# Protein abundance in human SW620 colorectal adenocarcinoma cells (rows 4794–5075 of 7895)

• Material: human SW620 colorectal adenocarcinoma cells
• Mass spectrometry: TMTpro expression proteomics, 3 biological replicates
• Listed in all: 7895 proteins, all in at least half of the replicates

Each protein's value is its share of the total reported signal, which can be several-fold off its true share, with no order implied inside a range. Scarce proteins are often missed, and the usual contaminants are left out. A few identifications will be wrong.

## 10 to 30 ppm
• ABCD4
• ABHD17B
• ACADS
• ACBD7
• ACTR1B
• AGPAT1
• AKR1C1
• ALG10
• ALKBH4
• AP1S1
• APOL2
• ARG1
• ARG2
• ARNT
• ARSA
• ASCC1
• ASRGL1
• ATG101
• ATRAID
• ATXN7L3
• AURKB
• B3GAT3
• B3GLCT
• BAD
• BAG4
• BAK1
• BCL7A
• BEND3
• BLOC1S5
• BLTP3A
• BRAF
• C15orf40
• C1orf174
• C2CD2L
• CABIN1
• CACUL1
• CALCOCO1
• CAMK4
• CAVIN2
• CD109
• CD320
• CDC37L1
• CDC42EP4
• CDK2AP1
• CEP192
• CEP250
• CEP43
• CEP97
• CHD7
• CHN2
• CHPF
• CHST11
• CIB1
• CIZ1
• CLCC1
• CLN6
• COMMD1
• COMMD2
• COMMD8
• COQ6
• CORO2A
• COX7C
• CST3
• CTH
• CTNNAL1
• CTTNBP2NL
• CTU1
• CWF19L2
• CXXC1
• CYB5R4
• DCAF11
• DCUN1D4
• DENND4C
• DMTN
• DPH6
• DTNB
• DTX3L
• EI24
• EIF4EBP1
• ELAVL2
• ELOVL1
• EMC3
• EPHB3
• EYA3
• FAM120C
• FAM83G
• FBXO28
• FBXO30
• FBXO4
• FBXW11
• FLVCR1
• FNTB
• FOXP4
• FPGS
• GGA3
• GINS1
• GIT2
• GKAP1
• GMEB1
• GMNN
• GON7
• GPS2
• GRN
• GTF3C2
• GXYLT1
• HAUS1
• HAUS3
• HDHD3
• HEMK2
• HIF1AN
• HIGD2A
• IFI30
• IKBKB
• INTS15
• IRAK1
• KAT2A
• KCTD3
• KIAA0319L
• KIF16B
• KIF20B
• KLHL11
• KLHL42
• KLHL7
• LDB1
• LIN9
• LONP2
• LPCAT3
• LPCAT4
• LRCH3
• LRCH4
• LRP6
• LSM8
• MANBA
• MAP2K7
• MAP3K7
• MAPT
• MBD2
• MCRIP1
• MEAK7
• MED19
• MED29
• MEN1
• MGAT1
• MGAT2
• MISP3
• MND1
• MOSPD2
• MRPL34
• MRPL35
• MTG2
• MTMR3
• MTMR9
• MTX3
• MYADM
• NAA16
• NAA40
• NAGLU
• NCAPH2
• NEB
• NECTIN1
• NMNAT1
• NOL4L
• NR2F2
• NTHL1
• NUDT16
• NUDT16L1
• OSBPL1A
• OVCA2
• P4HTM
• PAGR1
• PANX1
• PARD6B
• PDCD2
• PEA15
• PEX6
• PGRMC2
• PHKA2
• PHKB
• PHKG2
• PIBF1
• PLEKHD1
• PMS1
• PNKD
• POLR3F
• PPM1H
• PPP1R11
• PPP3CB
• PSMC3IP
• PTDSS2
• PTPN14
• PUS10
• RAB43
• RABL2B
• RAD51
• RALGAPB
• RASAL1
• RASSF7
• RBIS
• RHBDD2
• RMI2
• RPP14
• RPS6KA5
• RRAS
• SAMD1
• SAMD4B
• SAPCD2
• SCFD2
• SEC24B
• SERPINB8
• SERPINI1
• SETD2
• SH3BP4
• SIGMAR1
• SIL1
• SINHCAF
• SIRT5
• SLBP
• SLC19A1
• SLC37A4
• SLC38A10
• SLC39A11
• SLC7A6
• SMARCA1
• SMG5
• SPAG5
• SPCS1
• SPTY2D1
• SRC
• SRXN1
• STAT5B
• STAT6
• STX16
• STX17
• SUDS3
• SYNJ2
• SYVN1
• TADA3
• TAF5
• TAF5L
• TAP2
• TAPBP
• TBC1D4
• TCAF1
• TCF12
• TECPR2
• TGS1
• TIMM29
• TJAP1
• TMEM161A
• TMEM38B
• TOP3B
• TOR1B
• TRADD
• TRMT13
• TRMT2A
• TRPV2
• TTC5
• TTF2
• TUBB4A
• TUBGCP4
• TUT4
• UQCRH
• USP1
• USP25
• WASHC2C
• WIPI2
• XYLB
• YIPF3
• YIPF4
• YIPF5
• YIPF6
• ZBED1
• ZBTB39
• ZCCHC9
• ZFAND3
• ZKSCAN1
• ZMIZ1
• ZNF143
• ZNF3
• ZNF644
• ZNF800
• ZNHIT3